**At5g16450, Putative 4-hydroxy-4-methyl-2-oxoglutarate aldolase 2 in Arabidopsis thaliana**

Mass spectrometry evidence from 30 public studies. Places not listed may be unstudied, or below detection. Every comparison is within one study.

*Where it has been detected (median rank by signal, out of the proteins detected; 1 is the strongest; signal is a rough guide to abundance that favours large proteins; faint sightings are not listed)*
  cell suspension culture [rank 710 of 4800 (1 study)]
  shoot [rank 1000 of 6000 (3 studies, 460 to 2000)]
  seed [rank 1400 of 7800 (1 study)]
  root [rank 1400 of 6600 (5 studies, 530 to 2000)]
  seedling [rank 1400 of 5000 (9 studies, middle half 1200 to 1700)]
  leaf epidermis [rank 1300 of 3700 (1 study)]
  cultured cells [rank 1400 of 3500 (3 studies, 740 to 1500)]
  leaf [rank 1400 of 3100 (4 studies, 880 to 2000)]
  leaf epidermis (Arabidopsis thaliana with Fusarium graminearum) [rank 1700 of 3600 (1 study)]
  rosette [rank 2100 of 4600 (2 studies, 1700 to 2500)]
  whole plant [rank 2500 of 4600 (4 studies, 1000 to 3700)]

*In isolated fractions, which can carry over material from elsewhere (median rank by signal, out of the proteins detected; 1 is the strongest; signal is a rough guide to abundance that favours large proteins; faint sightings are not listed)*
  hypocotyl, cytosol [rank 790 of 2900 (1 study)]

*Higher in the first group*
  150 mM NaCl for 2 days vs untreated, in Col-0, in seedlings of Arabidopsis thaliana Col-0: 2.7x (n=3)
  var1-1 mutant vs wild type, under cold stress at 12 °C, in whole Arabidopsis thaliana plants: 2.4x (n=3)
  nitrogen starvation vs control with nitrogen, in Arabidopsis thaliana Col-0 plants: 1.6x (n=4)
  nitrogen starvation vs control with nitrogen, in atg5 knockout, in Arabidopsis thaliana plants: 1.7x (n=4)
  nitrogen starvation vs control with nitrogen, in atg7 knockout, in Arabidopsis thaliana plants: 1.7x (n=4)
  nitrogen starvation vs control with nitrogen, in atg8 nine-gene mutant, in Arabidopsis thaliana plants: 1.6x (n=4)

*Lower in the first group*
  phosphate vs phosphate-starved, in Arabidopsis thaliana suspension cell cultures: 1.8x (n=4)
  72 h white light vs 0 h (etiolated), in whole seedlings of Arabidopsis thaliana Col-0 grown 3 days in the dark: 1.5x (n=3)
  96 h white light vs 0 h (etiolated), in whole seedlings of Arabidopsis thaliana Col-0 grown 3 days in the dark: 1.7x (n=3)